Title: UPF0415 protein C7orf25 (C7orf25), Homo sapiens

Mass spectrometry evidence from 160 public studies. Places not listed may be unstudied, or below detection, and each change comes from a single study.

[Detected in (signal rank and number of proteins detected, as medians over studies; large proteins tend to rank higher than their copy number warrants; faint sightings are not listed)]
foreskin fibroblasts — no. 870 of 7200 (1 study)
metastatic pancreatic ductal adenocarcinoma tumor — no. 1100 of 7000 (1 study)
blood serum — no. 610 of 1300 (1 study)
MOLT-4 cells — no. 1500 of 6100 (1 study)
HMC3 cells — no. 2100 of 8200 (1 study)
HK-2 cells (Homo sapiens with Severe acute respiratory syndrome coronavirus 2) — no. 1600 of 4300 (1 study)
skeletal muscle — no. 1800 of 5100 (1 study)
platelets — no. 1500 of 3500 (3 studies, 1400 to 2100)
midbrain organoids — no. 2000 of 6300 (1 study)
embryoid bodies — no. 2300 of 7200 (1 study)
mammary epithelial and breast cancer cell lines — no. 1900 of 4300 (1 study)
WM239A cells — no. 2500 of 7200 (1 study)
Kasumi-1 cells — no. 2000 of 4200 (1 study)
germinal vesicle oocytes — no. 2500 of 6000 (1 study)
SW1990 cells — no. 2800 of 7000 (1 study)
ERα-CALUX cells — no. 2300 of 4700 (1 study)
mesenchymal stem cells — no. 2700 of 6300 (1 study)
blood platelets — no. 2200 of 4100 (1 study)
RKO cells — no. 3100 of 7100 (2 studies, 1400 to 4800)
nasal epithelium ALI culture (Homo sapiens with Severe acute respiratory syndrome coronavirus 2) — no. 2500 of 4300 (1 study)
K029A cells — no. 3100 of 6600 (1 study)
nasal epithelium ALI culture — no. 2500 of 4300 (1 study)
blood neutrophils — no. 2700 of 5000 (1 study)
22Rv1 cells — no. 3200 of 6600 (2 studies, 2900 to 3500)
neutrophils — no. 2800 of 5000 (1 study)
cultured breast cell line — no. 3300 of 6900 (1 study)
Panc 10.05 cells — no. 3000 of 5500 (1 study)
HFFF-TERT fibroblasts (Homo sapiens with Human betaherpesvirus 5) — no. 3600 of 7800 (1 study)
HT-29 cells — no. 3600 of 8000 (2 studies, 1200 to 6100)
HCT116 cells — no. 3900 of 9000 (3 studies, 120 to 6600)
pancreatic neuroendocrine neoplasm — no. 3500 of 7000 (1 study)
peripheral blood mononuclear cells — no. 3400 of 6300 (3 studies, 3000 to 4100)
SNU-C5 cells (Homo sapiens with Escherichia coli) — no. 4200 of 9100 (1 study)
SNU-C5 cells — no. 4000 of 8000 (1 study)
urothelial cells — no. 3900 of 7500 (1 study)
AsPC-1 cells — no. 3700 of 6700 (1 study)
pancreatic tumor — no. 4100 of 8200 (2 studies, 3600 to 4600)
urothelial cells (Homo sapiens with BK polyomavirus) — no. 3900 of 7500 (1 study)
T-REx-293 cells — no. 4300 of 8900 (1 study)
NCI-H292 cells — no. 3500 of 6000 (1 study)
melanoma cells — no. 4000 of 7400 (1 study)
U2OS cells — no. 4200 of 8000 (4 studies, 2900 to 5300)
NCI-H1568 cells — no. 4000 of 7200 (1 study)
SK-MEL-2 cells — no. 3800 of 6600 (1 study)
MD55A3 cells — no. 4100 of 7700 (1 study)
MDA-MB-231 cells — no. 4100 of 7700 (3 studies, 3900 to 4300)
skin fibroblasts — no. 4100 of 7300 (2 studies, 3200 to 4900)
dermal fibroblasts — no. 3900 of 6400 (3 studies, 3400 to 5400)
HaCaT cells (Homo sapiens with Human alphaherpesvirus 1) — no. 3700 of 5800 (1 study)
glioblastoma cells — no. 4500 of 8700 (2 studies, 4100 to 4900)
BT-20 cells — no. 4400 of 8100 (1 study)
lung — no. 4800 of 9800 (2 studies, 4100 to 5500)
testis — no. 3700 of 5700 (1 study)
MFM223 and MDA-MB-231 cells — no. 4100 of 6900 (1 study)
HPAC cells — no. 3800 of 6100 (1 study)
MIA PaCa-2 cells — no. 4400 of 7800 (2 studies, 3300 to 5500)
MM.1S cells — no. 4600 of 8300 (1 study)
QBI-293 cells — no. 4200 of 7000 (1 study)
PANC-1 cells — no. 4300 of 7200 (4 studies, 3700 to 4700)
HEK293 cells — no. 4400 of 7700 (9 studies, middle half 4400 to 5600)
iPSC-derived macrophages — no. 4800 of 9100 (1 study)
induced neurons — no. 4600 of 8100 (2 studies, 2900 to 6300)
renal proximal tubular epithelial cells (Homo sapiens with BK polyomavirus) — no. 4400 of 7500 (1 study)
renal proximal tubular epithelial cells — no. 4400 of 7500 (1 study)
OCI-Ly1 cells — no. 4600 of 7900 (1 study)
Flp-In 293 cells — no. 4600 of 7700 (1 study)
DLD-1 cells — no. 5000 of 8900 (3 studies, 4400 to 6700)
iPSC-derived dopaminergic neurons — no. 5000 of 8800 (1 study)
A375 cells — no. 4800 of 8100 (3 studies, 190 to 5200)
white matter — no. 4400 of 6900 (1 study)
BT-549 cells — no. 4600 of 7500 (1 study)
SH-SY5Y cells — no. 4900 of 8600 (4 studies, 3900 to 6400)
gastric cancer cell lines — no. 4600 of 7500 (1 study)
Calu-3 cells (Homo sapiens with Severe acute respiratory syndrome coronavirus 2) — no. 4600 of 7400 (1 study)
LNCaP cells — no. 4700 of 7800 (2 studies, 4500 to 4900)
sperm — no. 4400 of 6800 (2 studies, 3300 to 5500)
LNCaP AI cells — no. 4400 of 6700 (1 study)
colorectal cancer organoids — no. 4300 of 6200 (1 study)
dermal microvascular endothelial cells — no. 4400 of 6500 (1 study)
kidney tubular epithelial cells — no. 5200 of 9200 (1 study)
HT-1080 cells — no. 5000 of 8500 (2 studies, 4800 to 5300)
embryonic stem cells — no. 5200 of 9000 (1 study)
prefrontal cortex — no. 5100 of 8500 (1 study)
osteoblasts — no. 4600 of 7100 (1 study)
cholangiocytes — no. 4800 of 7500 (1 study)
mammary xenograft tumor (Homo sapiens with Mus musculus) — no. 5000 of 8100 (1 study)
GSC456 glioblastoma stem cells — no. 4600 of 7000 (1 study)
SUM159PT cells — no. 4500 of 6400 (1 study)
giant cell tumor of bone cells — no. 4700 of 7000 (1 study)
PC-3 cells — no. 5300 of 9000 (1 study)
HaCaT cells — no. 4900 of 7700 (2 studies, 3800 to 6000)
NCI-H929 cells — no. 5200 of 8500 (1 study)
bone marrow mesenchymal stem cells — no. 4800 of 7100 (1 study)
HFFF2 cells (Homo sapiens with Human betaherpesvirus 5) — no. 4700 of 6800 (1 study)
MAST109 cells — no. 5300 of 8700 (1 study)
TT cells — no. 5200 of 8100 (1 study)
Jurkat cells — no. 5200 of 8100 (4 studies, 3200 to 5700)
HEK293 Flp-In cells — no. 5300 of 8400 (1 study)
K562 cells — no. 5100 of 7700 (4 studies, 3000 to 5900)
A2780 cells — no. 5000 of 7300 (1 study)
A549 cells — no. 5000 of 7400 (4 studies, 4600 to 5500)
skin organoid epidermis — no. 4900 of 7100 (1 study)
Mast97 cells — no. 5400 of 8700 (1 study)
NCI-H660 cells — no. 5700 of 9500 (1 study)
SW480 cells — no. 5300 of 8200 (4 studies, 4700 to 6100)
fibroblasts — no. 5000 of 7300 (1 study)
fibroblasts (Homo sapiens with Murine respirovirus) — no. 5000 of 7300 (1 study)
lymphoma cell lines — no. 5600 of 9100 (1 study)
LM2 cells — no. 5100 of 7400 (1 study)
LS1034 cells — no. 5300 of 7900 (1 study)
HAP1 cells — no. 5400 of 8300 (2 studies, 4600 to 6300)
JJN-3 cells — no. 5500 of 8400 (1 study)
prostate cancer cells — no. 5900 of 9600 (1 study)
Merkel cell carcinoma xenograft tumor (Homo sapiens with Mus musculus) — no. 6200 of 11000 (1 study)
MCF7 cells — no. 5600 of 8100 (2 studies, 5200 to 6000)
SW1463 cells — no. 5800 of 8600 (1 study)
A549 cells (Homo sapiens with Influenza A virus) — no. 5800 of 8600 (1 study)
HEK293T cells — no. 5800 of 8600 (5 studies, 3100 to 6400)
1321N1 cells — no. 6800 of 11000 (1 study)
LS180 cells — no. 6900 of 11000 (1 study)
MDA-MB-468 cells — no. 6900 of 11000 (1 study)
Huh7 cells — no. 7000 of 11000 (1 study)
colorectal tumor — no. 6800 of 10000 (1 study)
SK-MEL-28 cells — no. 7400 of 11000 (1 study)

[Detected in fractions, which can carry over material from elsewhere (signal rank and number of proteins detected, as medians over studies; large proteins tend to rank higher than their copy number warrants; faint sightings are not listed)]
brain white matter, myelin — no. 580 of 4600 (1 study)

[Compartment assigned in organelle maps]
cytosol — U2OS cells, HEK293 cells, SGBS adipocytes, SGBS preadipocytes
cytosol, including cytoskeleton — MCF7 cells

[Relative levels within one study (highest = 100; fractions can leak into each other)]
foreskin fibroblasts 100, induced pluripotent stem cells 41, embryoid bodies 38
foreskin fibroblasts 100, embryoid bodies 31, embryonic stem cells 31
foreskin fibroblasts 100, embryoid bodies 71, embryonic stem cells 48
SW1990 cells 100, Panc 10.05 cells 77, AsPC-1 cells 60, HPAC cells 48, down to MIA PaCa-2 cells 15
fractions of HEK293T cells: microsomes 100, whole 82, REEP5-positive ER membrane vesicles 55

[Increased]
human 22Rv1 prostate cancer cells vs human RWPE-1 benign prostate epithelial cells | 22Rv1 prostate cancer cells vs benign RWPE-1 cells, both in MEM | 2.2x (n=3)
human A549 cells | NS1 G184R vs NS1 G184 virus (dsRNA-binding mutant, F103/M106 background) | quantified only in dsRBD mutant FM G184R (n=6)
human ASC/TERT1 adipose-derived mesenchymal stem cells carrying an empty vector | osteogenic induction for 14 days vs growth medium (day 0), mock control cells | 2x (n=3)
cultured human cells (FamC set) | Torin plus CK2 inhibitor vs Torin alone | 1.3x (n=4)
embryoid bodies differentiated from human HS980 embryonic stem cells vs human HS980 embryonic stem cells | embryoid body differentiation vs undifferentiated stem cells | 1.5x (n=3)
human HEK293 cells | ATP5F1B knockout vs wild type | quantified only in ATP5F1B KO (n=3)
human HT-1080 fibrosarcoma cells | elesclomol with CuCl2 vs vehicle (DMSO) | 1.4x (n=3)
human hiPSC-derived Ngn2-induced neurons vs human hiPSCs | Ngn2-induced neurons (18 days) vs hiPSCs | 2.7x (n=2)
H9 human embryonic stem cells differentiating into induced neurons by NGN2 induction | day 8 vs day 0 of neuronal differentiation | 1.3x (n=2)
H9 human embryonic stem cells differentiating into induced neurons by NGN2 induction | day 10 vs day 0 of neuronal differentiation | 1.4x (n=2)
human iPSC-derived cells carrying doxycycline-inducible NGN2, cultured feeder-free | day 7 of neuronal induction vs undifferentiated iPSCs | 1.6x (n=3)
human iPSC-derived cells carrying doxycycline-inducible NGN2, cultured feeder-free | day 14 of neuronal induction vs undifferentiated iPSCs | 1.6x (n=3)
human KOLF2.1J iPSCs differentiated into neurons in culture | day 10 of neuronal differentiation vs undifferentiated iPSCs | 1.9x (n=5)
human KOLF2.1J iPSCs differentiated into neurons in culture | day 14 of neuronal differentiation vs undifferentiated iPSCs | 2.3x (n=5)
human KOLF2.1J iPSCs differentiated into neurons in culture | day 21 of neuronal differentiation vs undifferentiated iPSCs | 2.1x (n=5)
human KOLF2.1J iPSCs differentiated into neurons in culture | day 28 of neuronal differentiation vs undifferentiated iPSCs | 1.7x (n=5)
human LNCaP prostate cancer cells vs human RWPE-1 benign prostate epithelial cells | LNCaP prostate cancer cells vs benign RWPE-1 cells, both in MEM | 2.5x (n=3)
human MCF10A cells | TGF-β1 (10 days) vs untreated | 1.3x (n=2)
human pancreatic ductal adenocarcinoma cells | sotorasib (5 days) vs DMSO | 1.6x (n=3)
human PC3 prostate cancer cells vs human RWPE-1 benign prostate epithelial cells | PC3 prostate cancer cells vs benign RWPE-1 cells, both in MEM | 2.2x (n=3)
human ReNcell neural stem cells differentiated into neurons | day 18 vs day 0 of neuronal induction, 2D culture | 1.4x (n=2)

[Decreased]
human A549 cells | PR8 wild-type influenza A virus infection vs mock | quantified only in mock (n=6)
primary B cells isolated from human peripheral blood and cultured | EBV infection (2 days) vs uninfected | 1.8x (n=3)
primary B cells isolated from human peripheral blood and cultured | EBV infection (4 days) vs uninfected | 2.1x (n=3)
human Hs578T breast cancer cells | CD44 siRNA knockdown vs control | 1.5x (n=3)
human induced pluripotent stem cells 201B7 vs human dermal fibroblasts HDF1388 in culture | iPSC 201B7 vs parental dermal fibroblasts | 2x (n=3)
human PaTu-8902 pancreatic cancer cells | 5 uM brequinar (24 h) vs DMSO | 1.3x (n=3)
human PaTu-8988T pancreatic cancer cells | 5 uM brequinar (24 h) vs DMSO | 1.4x (n=3)
human SW1222 colorectal cancer cells | hypoxia vs normoxia, both at pH 6.4 | 1.5x (n=3)
human SW620 colorectal adenocarcinoma cells vs human SW480 colorectal adenocarcinoma cells | SW620 vs SW480 cells | 1.5x (n=3)

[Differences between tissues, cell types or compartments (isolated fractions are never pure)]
Homo sapiens CD4+ T cells | nucleus vs cytosol, resting cells | 1.6x lower (n=3)
Homo sapiens CD4+ T cells | membrane/organelle fraction vs cytosol, resting cells | 2.4x lower (n=3)
Homo sapiens | fibroblasts vs iPSCs | 2.2x higher (n=3)
Homo sapiens | foreskin fibroblasts vs H9 embryonic stem cells | 3.3x higher (n=3)
Homo sapiens | foreskin fibroblasts vs HS980 embryonic stem cells | 2.1x higher (n=3)
Homo sapiens | HT-29 cells vs iPSCs | 1.5x higher (n=3)

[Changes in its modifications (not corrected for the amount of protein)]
S208 and/or S212 phosphorylation (Q9BPX7): human OVCAR5 ovarian cancer cells | cisplatin for 24 h vs untreated, V5-CT45 cells | 3.1x higher (n=4)
S210 phosphorylation (Q9BPX7): human OVCAR5 ovarian cancer cells | cisplatin for 24 h vs untreated, V5-CT45 cells | 3.7x higher (n=4)